SEM1 26S proteasome complex subunit SEM1 in Homo sapiens

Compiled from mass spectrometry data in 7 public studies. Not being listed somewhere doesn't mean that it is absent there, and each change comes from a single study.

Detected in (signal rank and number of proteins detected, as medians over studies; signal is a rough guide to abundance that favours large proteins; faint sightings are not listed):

- neural retina; rank 450 of 810 (1 study)
- AMO-1 cells; rank 1500 of 2600 (1 study)
- MD55A3 cells; rank 3400 of 7700 (1 study)
- Ramos cells; rank 4000 of 6800 (1 study)
- HepG2 cells; rank 4300 of 7300 (1 study)

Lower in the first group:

- formalin-fixed paraffin-embedded testis biopsies from men with azoospermia | Sertoli cell only syndrome vs obstructive azoospermia with normal spermatogenesis | 5x (n=9)

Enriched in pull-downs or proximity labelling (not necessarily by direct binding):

- streptavidin pull-downs from human HCT116 cells | RPN11-tag pull-down vs untagged wild-type control, both crosslinked | quantified only in RPN11 bait (n=2)